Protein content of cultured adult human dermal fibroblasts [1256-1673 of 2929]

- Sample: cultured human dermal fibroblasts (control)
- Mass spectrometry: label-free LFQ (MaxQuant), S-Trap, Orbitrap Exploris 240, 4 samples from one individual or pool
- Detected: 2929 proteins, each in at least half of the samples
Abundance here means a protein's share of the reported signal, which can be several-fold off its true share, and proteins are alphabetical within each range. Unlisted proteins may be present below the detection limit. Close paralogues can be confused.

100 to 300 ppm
Acyl-coenzyme A thioesterase 9, mitochondrial (ACOT9); Adenosine deaminase (ADA); Axin interactor, dorsalization-associated protein (AIDA); Adenylate kinase isoenzyme 1 (AK1); Aflatoxin B1 aldehyde reductase member 2 (AKR7A2); Annexin A7 (ANXA7); AP-1 complex subunit gamma-1 (AP1G1); Endoplasmic reticulum transmembrane helix translocase (ATP13A1); ATP synthase F(0) complex subunit j, mitochondrial (ATP5MJ).
Beta-1,3-glucosyltransferase (B3GLCT); BRCA2 and CDKN1A-interacting protein (BCCIP); Golgi-resident adenosine 3',5'-bisphosphate 3'-phosphatase (BPNT2); Transcription factor BTF3 homolog 4 (BTF3L4); Catalase (CAT); Caveolae-associated protein 2 (CAVIN2); COP9 signalosome complex subunit 6 (COPS6); Oxygen-dependent coproporphyrinogen-III oxidase, mitochondrial (CPOX); Carboxypeptidase Q (CPQ).
Carnitine O-palmitoyltransferase 1, liver isoform (CPT1A); Cytokine receptor-like factor 1 (CRLF1); Cullin-2 (CUL2); Dystroglycan 1 (DAG1); DAZ-associated protein 1 (DAZAP1); ATP-dependent RNA helicase DHX15 (DHX15); Dihydrolipoyllysine-residue acetyltransferase component of pyruvate dehydrogenase complex, mitochondrial (DLAT); Dedicator of cytokinesis protein 7 (DOCK7); Cytoplasmic dynein 1 light intermediate chain 2 (DYNC1LI2).
Elongin-B (ELOB); Very long chain fatty acid elongase 5 (ELOVL5); EGF domain-specific O-linked N-acetylglucosamine transferase (EOGT); Mammalian ependymin-related protein 1 (EPDR1); Endoplasmic reticulum lectin 1 (ERLEC1); S-formylglutathione hydrolase (ESD); Protein FAM98A (FAM98A); NADPH:adrenodoxin oxidoreductase, mitochondrial (FDXR); Guanine nucleotide-binding protein G(i) subunit alpha-3 (GNAI3).
Golgin subfamily A member 2 (GOLGA2); Heme-binding protein 1 (HEBP1); Hydroxymethylglutaryl-CoA lyase, mitochondrial (HMGCL); Heme oxygenase 2 (HMOX2); Heterogeneous nuclear ribonucleoprotein H3 (HNRNPH3); Heat shock 70 kDa protein 13 (HSPA13); 2-hydroxyacyl-CoA lyase 2 (ILVBL); Importin-7 (IPO7); Microtubule-actin cross-linking factor 1, isoforms 1/2/3/4/5 (MACF1).
Microtubule-associated protein RP/EB family member 1 (MAPRE1); E3 ubiquitin-protein ligase MARCHF5 (MARCHF5); Alpha-1,3-mannosyl-glycoprotein 2-beta-N-acetylglucosaminyltransferase (MGAT1); Maestro heat-like repeat-containing protein family member 1 (MROH1); C-1-tetrahydrofolate synthase, cytoplasmic (MTHFD1); Nck-associated protein 1 (NCKAP1); Neudesin (NENF); Sialidase-1 (NEU1); Protein NipSnap homolog 1 (NIPSNAP1).
Neurogenic locus notch homolog protein 2 (NOTCH2); Cleavage and polyadenylation specificity factor subunit 5 (NUDT21); Nuclear transport factor 2 (NUTF2); OCIA domain-containing protein 1 (OCIAD1); Protein odr-4 homolog (ODR4); Platelet-activating factor acetylhydrolase IB subunit alpha2 (PAFAH1B2); Pyruvate dehydrogenase E1 component subunit alpha, somatic form, mitochondrial (PDHA1); Phosphoglucomutase-1 (PGM1); Phosphoacetylglucosamine mutase (PGM3).
D-3-phosphoglycerate dehydrogenase (PHGDH); cAMP-dependent protein kinase catalytic subunit alpha (PRKACA); cAMP-dependent protein kinase type II-alpha regulatory subunit (PRKAR2A); Pre-mRNA-processing factor 19 (PRPF19); PC4 and SFRS1-interacting protein (PSIP1); Inactive tyrosine-protein kinase 7 (PTK7); Ras-related protein Rab-35 (RAB35); Histone-binding protein RBBP7 (RBBP7); Receptor expression-enhancing protein 3 (REEP3).
RNA-binding protein RO60 (RO60); Ribosomal protein eL42-like (RPL36AL); Ras-related GTP-binding protein A (RRAGA/RRAGB); Protein S100-A11 (S100A11); Splicing factor 3A subunit 3 (SF3A3); Endophilin-A2 (SH3GL1); Synaptosomal-associated protein 23 (SNAP23); Beta-2-syntrophin (SNTB2); Sorting nexin-9 (SNX9).
Stanniocalcin-2 (STC2); Stomatin-like protein 2, mitochondrial (STOML2); Transmembrane 9 superfamily member 1 (TM9SF1); Protein lifeguard 3 (TMBIM1); 182 kDa tankyrase-1-binding protein (TNKS1BP1); Toll-interacting protein (TOLLIP); Transient receptor potential cation channel subfamily V member 2 (TRPV2); UBX domain-containing protein 4 (UBXN4); Vacuole membrane protein 1 (VMP1).
Exportin-1 (XPO1); Protein YIPF3 (YIPF3); Centromere/kinetochore protein zw10 homolog (ZW10).

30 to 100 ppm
Alanine--tRNA ligase, cytoplasmic (AARS1); Palmitoyl-protein thioesterase ABHD10, mitochondrial (ABHD10); Medium-chain specific acyl-CoA dehydrogenase, mitochondrial (ACADM); Golgi resident protein GCP60 (ACBD3); Acyl-coenzyme A thioesterase 1 (ACOT1/ACOT2); Acyl-coenzyme A thioesterase 13 (ACOT13); Double-stranded RNA-specific adenosine deaminase (ADAR); Proteasomal ubiquitin receptor ADRM1 (ADRM1); Acylglycerol kinase, mitochondrial (AGK).
1-acyl-sn-glycerol-3-phosphate acyltransferase alpha (AGPAT1); S-adenosylhomocysteine hydrolase-like protein 1 (AHCYL1); Activator of 90 kDa heat shock protein ATPase homolog 1 (AHSA1); Aminoacyl tRNA synthase complex-interacting multifunctional protein 2 (AIMP2); Aldo-keto reductase family 1 member A1 (AKR1A1); Aldo-keto reductase family 1 member B1 (AKR1B1); Cytosolic 10-formyltetrahydrofolate dehydrogenase (ALDH1L1); Delta-1-pyrroline-5-carboxylate dehydrogenase, mitochondrial (ALDH4A1); Alpha-1,3/1,6-mannosyltransferase ALG2 (ALG2).
Dolichyl-phosphate beta-glucosyltransferase (ALG5); Acidic leucine-rich nuclear phosphoprotein 32 family member A (ANP32A); AP-1 complex subunit mu-1 (AP1M1); AP-3 complex subunit beta-1 (AP3B1); AP-3 complex subunit delta-1 (AP3D1); DNA repair nuclease/redox regulator APEX1 (APEX1); Apoptosis inhibitor 5 (API5); ADP-ribosylation factor 5 (ARF5); Armadillo repeat-containing X-linked protein 3 (ARMCX3).
Actin-related protein 2/3 complex subunit 1A (ARPC1A); Actin-related protein 2/3 complex subunit 5-like protein (ARPC5L); Atlastin-2 (ATL2); V-type proton ATPase subunit C 1 (ATP6V1C1); V-type proton ATPase subunit D (ATP6V1D); V-type proton ATPase subunit G 1 (ATP6V1G1); Beta-1,4-galactosyltransferase 1 (B4GALT1); Bcl-2-like protein 1 (BCL2L1); Bcl-2-associated transcription factor 1 (BCLAF1).
Flavin reductase (NADPH) (BLVRB); Calpain-5 (CAPN5); Cadherin-11 (CDH11); Chitinase domain-containing protein 1 (CHID1); Calcineurin B homologous protein 1 (CHP1); CDGSH iron-sulfur domain-containing protein 2 (CISD2); Cytoskeleton-associated protein 5 (CKAP5); Chloride channel CLIC-like protein 1 (CLCC1); CXADR-like membrane protein (CLMP).
Lipid scramblase CLPTM1L (CLPTM1L); UMP-CMP kinase (CMPK1); Cytosolic non-specific dipeptidase (CNDP2); Protein canopy homolog 4 (CNPY4); Collagen alpha-1(XIV) chain (COL14A1); COP9 signalosome complex subunit 2 (COPS2); COP9 signalosome complex subunit 3 (COPS3); COP9 signalosome complex subunit 5 (COPS5); COP9 signalosome complex subunit 8 (COPS8).
Coatomer subunit zeta-1 (COPZ1); Carnitine O-acetyltransferase (CRAT); Cold shock domain-containing protein E1 (CSDE1); Casein kinase II subunit alpha (CSNK2A1/CSNK2A3); Casein kinase II subunit beta (CSNK2B); Chondroitin sulfate proteoglycan 4 (CSPG4); Cysteine and glycine-rich protein 2 (CSRP2); Cytoplasmic FMR1-interacting protein 1 (CYFIP1); Drebrin-like protein (DBNL).
Discoidin domain-containing receptor 2 (DDR2); ATP-dependent RNA helicase DDX3X (DDX3X); Protein DEK (DEK); Dehydrogenase/reductase SDR family member 4 (DHRS4); Dehydrogenase/reductase SDR family member 7B (DHRS7B); DnaJ homolog subfamily A member 1 (DNAJA1); DnaJ homolog subfamily C member 8 (DNAJC8); Dynamin-1-like protein (DNM1L); Dynamin-2 (DNM2).
UDP-N-acetylglucosamine--dolichyl-phosphate N-acetylglucosaminephosphotransferase (DPAGT1); Desmoplakin (DSP); Dystonin (DST); Deoxyuridine 5'-triphosphate nucleotidohydrolase, mitochondrial (DUT); Cytoplasmic dynein 1 intermediate chain 2 (DYNC1I2); Cytoplasmic dynein 1 light intermediate chain 1 (DYNC1LI1); Dynein light chain roadblock-type 1 (DYNLRB1/DYNLRB2); Delta(3,5)-Delta(2,4)-dienoyl-CoA isomerase, mitochondrial (ECH1); EH domain-containing protein 4 (EHD4).
Eukaryotic translation initiation factor 1A, X-chromosomal (EIF1AX/EIF1AY); Eukaryotic translation initiation factor 4B (EIF4B); Eukaryotic translation initiation factor 4 gamma 2 (EIF4G2); Eukaryotic translation initiation factor 6 (EIF6); ELAV-like protein 1 (ELAVL1); ER membrane protein complex subunit 2 (EMC2); ER membrane protein complex subunit 3 (EMC3); ER membrane protein complex subunit 8 (EMC8); Ectonucleotide pyrophosphatase/phosphodiesterase family member 1 (ENPP1).
Endoplasmic reticulum-Golgi intermediate compartment protein 2 (ERGIC2); Exosome complex component RRP42 (EXOSC7); Oxaloacetate tautomerase FAHD1, mitochondrial (FAHD1); FERM, ARHGEF and pleckstrin domain-containing protein 1 (FARP1); Phenylalanine--tRNA ligase beta subunit (FARSB); rRNA 2'-O-methyltransferase fibrillarin (FBL); Farnesyl pyrophosphate synthase (FDPS); Four and a half LIM domains protein 1 (FHL1); Peptidyl-prolyl cis-trans isomerase FKBP4 (FKBP4).
Plasma alpha-L-fucosidase (FUCA2); RNA-binding protein FXR1 (FXR1); Golgi-specific brefeldin A-resistance guanine nucleotide exchange factor 1 (GBF1); Stalled ribosome sensor GCN1 (GCN1); Elongation factor G, mitochondrial (GFM1); PDZ domain-containing protein GIPC1 (GIPC1); Lactoylglutathione lyase (GLO1); Glycosyltransferase 8 domain-containing protein 1 (GLT8D1); Guanine nucleotide-binding protein subunit alpha-13 (GNA13).
Guanine nucleotide-binding protein G(q) subunit alpha (GNAQ); Guanine nucleotide-binding protein subunit beta-4 (GNB4); Glucosamine-6-phosphate deaminase 2 (GNPDA2); GRAM domain-containing protein 2B (GRAMD2B); GrpE protein homolog 1, mitochondrial (GRPEL1); Eukaryotic peptide chain release factor GTP-binding subunit ERF3A (GSPT1); Glutathione reductase, mitochondrial (GSR); Glutathione synthetase (GSS); Glutathione S-transferase Mu 3 (GSTM3).
Histone deacetylase 1 (HDAC1); Hepatocyte growth factor activator serine protease (HGFAC); Hepatocyte growth factor-regulated tyrosine kinase substrate (HGS); 3-hydroxyisobutyryl-CoA hydrolase, mitochondrial (HIBCH); HIG1 domain family member 1A, mitochondrial (HIGD1A); Adenosine 5'-monophosphoramidase HINT1 (HINT1); High mobility group protein B2 (HMGB2); Heme oxygenase 1 (HMOX1); Hydroxysteroid dehydrogenase-like protein 2 (HSDL2).
Isocitrate dehydrogenase [NAD] subunit gamma, mitochondrial (IDH3G); Alpha-L-iduronidase (IDUA); Gamma-interferon-inducible protein 16 (IFI16); Insulin-like growth factor 2 mRNA-binding protein 2 (IGF2BP2); Cation-independent mannose-6-phosphate receptor (IGF2R); Inosine-5'-monophosphate dehydrogenase 2 (IMPDH2); Inverted formin-2 (INF2); Integral membrane protein 2B (ITM2B); Kinesin light chain 1 (KLC1).
Importin subunit alpha-3 (KPNA4); Importin subunit alpha-7 (KPNA6/KPNA5); GTPase KRas (KRAS); Keratin, type II cytoskeletal 5 (KRT5); Serine beta-lactamase-like protein LACTB, mitochondrial (LACTB); Laminin subunit beta-2 (LAMB2); Leucine--tRNA ligase, cytoplasmic (LARS1); Lysocardiolipin acyltransferase 1 (LCLAT1); LEM domain-containing protein 2 (LEMD2).
Lamin-B1 (LMNB1); Leucyl-cystinyl aminopeptidase (LNPEP); Lysophosphatidylcholine acyltransferase 1 (LPCAT1); Lysophosphatidylcholine acyltransferase 2 (LPCAT2); Lysophospholipid acyltransferase 5 (LPCAT3); Leucine-rich repeat-containing protein 47 (LRRC47); Mannosyl-oligosaccharide 1,2-alpha-mannosidase IA (MAN1A1); Endoplasmic reticulum mannosyl-oligosaccharide 1,2-alpha-mannosidase (MAN1B1); Epididymis-specific alpha-mannosidase (MAN2B2).
Methionine--tRNA ligase, cytoplasmic (MARS1); NAD-dependent malic enzyme, mitochondrial (ME2); Methionine aminopeptidase 2 (METAP2); Monoglyceride lipase (MGLL); Multiple inositol polyphosphate phosphatase 1 (MINPP1); Mitochondrial intermediate peptidase (MIPEP); ER membrane protein complex subunit 5 (MMGT1); Mitochondrial pyruvate carrier 2 (MPC2); Myelin protein zero-like protein 1 (MPZL1).
Monofunctional C1-tetrahydrofolate synthase, mitochondrial (MTHFD1L); Myosin-9 (MYH9); Myosin light chain kinase, smooth muscle (MYLK); Unconventional myosin-Id (MYO1D); Alpha-soluble NSF attachment protein (NAPA); NADH dehydrogenase [ubiquinone] 1 alpha subcomplex subunit 10, mitochondrial (NDUFA10); NADH dehydrogenase [ubiquinone] 1 alpha subcomplex subunit 11 (NDUFA11); NADH dehydrogenase [ubiquinone] 1 alpha subcomplex subunit 6 (NDUFA6); NADH dehydrogenase [ubiquinone] 1 alpha subcomplex subunit 8 (NDUFA8).
NADH dehydrogenase [ubiquinone] 1 beta subcomplex subunit 3 (NDUFB3); NADH dehydrogenase [ubiquinone] 1 beta subcomplex subunit 9 (NDUFB9); NADH dehydrogenase [ubiquinone] iron-sulfur protein 7, mitochondrial (NDUFS7); NADH dehydrogenase [ubiquinone] iron-sulfur protein 8, mitochondrial (NDUFS8); NADH dehydrogenase [ubiquinone] flavoprotein 2, mitochondrial (NDUFV2); Nectin-2 (NECTIN2); Nexilin (NEXN); Na(+)/H(+) exchange regulatory cofactor NHE-RF2 (NHERF2); NHL repeat-containing protein 2 (NHLRC2).
Protein Niban 1 (NIBAN1); Glycylpeptide N-tetradecanoyltransferase 1 (NMT1); Nuclear protein localization protein 4 homolog (NPLOC4); Nuclear receptor-binding protein (NRBP1); NSFL1 cofactor p47 (NSFL1C); Nuclear mitotic apparatus protein 1 (NUMA1); Obg-like ATPase 1 (OLA1); Dynamin-like GTPase OPA1, mitochondrial (OPA1); Polyadenylate-binding protein 4 (PABPC4).
Protein kinase C and casein kinase substrate in neurons protein 2 (PACSIN2); Bifunctional phosphoribosylaminoimidazole carboxylase/phosphoribosylaminoimidazole succinocarboxamide synthetase (PAICS); Palladin (PALLD); Peptidyl-glycine alpha-amidating monooxygenase (PAM); Pre-B-cell leukemia transcription factor-interacting protein 1 (PBXIP1); Protein-L-isoaspartate(D-aspartate) O-methyltransferase (PCMT1); Procollagen C-endopeptidase enhancer 1 (PCOLCE); Choline-phosphate cytidylyltransferase A (PCYT1A); 28 kDa heat- and acid-stable phosphoprotein (PDAP1).
Programmed cell death protein 10 (PDCD10); Platelet-derived growth factor receptor alpha (PDGFRA); Pyridoxal kinase (PDXK); Xaa-Pro dipeptidase (PEPD); Peroxisomal membrane protein 11B (PEX11B); Peroxisomal membrane protein PEX14 (PEX14); Profilin-2 (PFN2); Phosphatidylinositol 4-kinase type 2-alpha (PI4K2A); Piezo-type mechanosensitive ion channel component 1 (PIEZO1).
GPI-anchor transamidase (PIGK); GPI-anchor transamidase component PIGT (PIGT); Polycystin-2 (PKD2); Lysosomal phospholipase A and acyltransferase (PLA2G15); Mitochondrial-processing peptidase subunit alpha (PMPCA); Mitochondrial-processing peptidase subunit beta (PMPCB); Purine nucleoside phosphorylase (PNP); Patatin-like phospholipase domain-containing protein 6 (PNPLA6); Liprin-beta-1 (PPFIBP1).
Protein phosphatase 1G (PPM1G); Serine/threonine-protein phosphatase PP1-gamma catalytic subunit (PPP1CC); Phostensin (PPP1R18); Protein phosphatase 3 catalytic subunit alpha (PPP3CA); Palmitoyl-protein thioesterase 1 (PPT1); Protein kinase C alpha type (PRKCA); 26S proteasome non-ATPase regulatory subunit 5 (PSMD5); Proteasome activator complex subunit 1 (PSME1); Phosphatidylserine synthase 1 (PTDSS1).
Poly(U)-binding-splicing factor PUF60 (PUF60); Ras-related protein Rab-22A (RAB22A); Ras-related protein Rab-4A (RAB4A); Prenylated Rab acceptor protein 1 (RABAC1); Ankycorbin (RAI14); Ran-specific GTPase-activating protein (RANBP1); Ran GTPase-activating protein 1 (RANGAP1); Ras-related protein Rap-2b (RAP2B); RNA-binding protein 14 (RBM14).
RNA-binding motif protein, X chromosome (RBMX/RBMXL1/RBMXL2); Radixin (RDX); GTP-binding protein Rheb (RHEB); Regulator of microtubule dynamics protein 1 (RMDN1); Rho-related GTP-binding protein RhoE (RND3); Protein XRP2 (RP2); Replication protein A 32 kDa subunit (RPA2); Ribosomal L1 domain-containing protein 1 (RSL1D1); RNA transcription, translation and transport factor protein (RTRAF).
Protein S100-A16 (S100A16); SUMO-activating enzyme subunit 1 (SAE1); Sorting and assembly machinery component 50 homolog (SAMM50); Ribosome maturation protein SBDS (SBDS); Secretory carrier-associated membrane protein 2 (SCAMP2); Secernin-1 (SCRN1); Protein transport protein Sec24C (SEC24C); Splicing factor 3B subunit 1 (SF3B1); Splicing factor 3B subunit 2 (SF3B2).
Splicing factor 3B subunit 3 (SF3B3); Epsilon-sarcoglycan (SGCE); SID1 transmembrane family member 2 (SIDT2); Nucleotide exchange factor SIL1 (SIL1); Tyrosine-protein phosphatase non-receptor type substrate 1 (SIRPA); Superkiller complex protein 8 (SKIC8); Monocarboxylate transporter 8 (SLC16A2); Electrogenic aspartate/glutamate antiporter SLC25A12, mitochondrial (SLC25A12); Proton-coupled zinc antiporter SLC30A1 (SLC30A1).
Acetyl-coenzyme A transporter 1 (SLC33A1); Choline transporter-like protein 2 (SLC44A2); Electrogenic sodium bicarbonate cotransporter 1 (SLC4A4); High affinity cationic amino acid transporter 1 (SLC7A1); Sodium/hydrogen exchanger 1 (SLC9A1); Slit homolog 3 protein (SLIT3); U5 small nuclear ribonucleoprotein 200 kDa helicase (SNRNP200); Small nuclear ribonucleoprotein G (SNRPG/SNRPGP15); Beta-1-syntrophin (SNTB1).
Sorting nexin-2 (SNX2); Sorting nexin-6 (SNX6); SPRY domain-containing protein 7 (SPRYD7); Serine palmitoyltransferase 2 (SPTLC2); Spermidine synthase (SRM); Signal recognition particle subunit SRP68 (SRP68); Signal recognition particle subunit SRP72 (SRP72); Signal recognition particle 9 kDa protein (SRP9); Serine/arginine-rich splicing factor 7 (SRSF7).
Stromal interaction molecule 1 (STIM1); Serine/threonine-protein kinase 24 (STK24); Syntaxin-18 (STX18); Syntaxin-binding protein 1 (STXBP1); Protein SGT1 homolog (SUGT1); Extracellular sulfatase Sulf-1 (SULF1); Switch-associated protein 70 (SWAP70); Synaptojanin-2-binding protein (SYNJ2BP); E3 ubiquitin-protein ligase synoviolin (SYVN1).
Trans-Golgi network integral membrane protein 2 (TGOLN2); Thyroid hormone receptor-associated protein 3 (THRAP3); Nucleolysin TIAR (TIAL1); Mitochondrial import inner membrane translocase subunit TIM50 (TIMM50); Talin-2 (TLN2); Transmembrane protein 192 (TMEM192); Transmembrane protein 263 (TMEM263); Cell cycle control protein 50A (TMEM30A); Transmembrane protein 41B (TMEM41B).
Transmembrane protein 65 (TMEM65); Thiol S-methyltransferase TMT1A (TMT1A); Thioredoxin-related transmembrane protein 2 (TMX2); Thioredoxin-related transmembrane protein 4 (TMX4); Tensin-1 (TNS1); Torsin-1B (TOR1B); Trophoblast glycoprotein (TPBG); Tripeptidyl-peptidase 2 (TPP2); Nucleoprotein TPR (TPR).
Heat shock protein 75 kDa, mitochondrial (TRAP1); TRIO and F-actin-binding protein (TRIOBP); Elongation factor Ts, mitochondrial (TSFM); Dolichyl-diphosphooligosaccharide--protein glycosyltransferase subunit TUSC3 (TUSC3); Splicing factor U2AF 65 kDa subunit (U2AF2); Ubiquitin-like modifier-activating enzyme 6 (UBA6); Ubiquitin-associated protein 2-like (UBAP2L); Ubiquitin-conjugating enzyme E2 L3 (UBE2L3); Ubiquilin-1 (UBQLN1).
Ubiquitin recognition factor in ER-associated degradation protein 1 (UFD1); Ufm1-specific protease 2 (UFSP2); Regulator of nonsense transcripts 1 (UPF1); Cytochrome b-c1 complex subunit 7 (UQCRB); Cytochrome b-c1 complex subunit 8 (UQCRQ); Ubiquitin carboxyl-terminal hydrolase 7 (USP7); Vesicle-associated membrane protein 5 (VAMP5); Vasodilator-stimulated phosphoprotein (VASP); Vacuolar protein sorting-associated protein 4B (VPS4B).
Tyrosine--tRNA ligase, cytoplasmic (YARS1).